**2-O-Methylascorbic acid**

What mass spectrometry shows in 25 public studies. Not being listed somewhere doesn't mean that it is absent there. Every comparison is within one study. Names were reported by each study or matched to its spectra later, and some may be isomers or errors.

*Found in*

* blood plasma (Homo sapiens)	7 studies
* skeletal muscle (Bos taurus)	2 studies
* blood serum (Mus musculus)	2 studies
* right ventricle (Rattus norvegicus)	2 studies
* MDCK cells (Canis lupus familiaris)	1 study
* fallopian tube epithelial cells (Homo sapiens)	1 study
* ovarian cancer cells (Homo sapiens)	1 study
* cerebrospinal fluid (Homo sapiens)	1 study
* cecum (Mus musculus with Escherichia coli)	1 study
* spleen B cells (Mus musculus)	1 study
* cultured kidney cells (Mus musculus)	1 study
* heart (Mus musculus)	1 study
* cecal contents (Mus musculus)	1 study
* colon mucosa (Mus musculus)	1 study
* bronchoalveolar lavage fluid (Mus musculus)	1 study
* gastrocnemius muscle (Mus musculus)	1 study
* blood plasma (Rattus norvegicus)	1 study
* feces (microbial community with Homo sapiens)	1 study

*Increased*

* amoxicillin vs vehicle, in luminal contents of the cecum of C57BL/6 mice: 11-fold (n=6)
* amoxicillin vs vehicle, in luminal contents of the colon of C57BL/6 mice: 6.1-fold (n=5)
* transverse aortic constriction vs sham surgery, both on vehicle, in heart tissue of mice: 2.9-fold (n=4)

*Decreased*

* week 4 vs week 1 after diagnosis, in stool of people with primary Clostridioides difficile infection: 8.9-fold (n=36)
* SCAP knockout vs wild type, anti-CD40 24 h, in splenic B cells isolated from mice: 1.6-fold (n=4)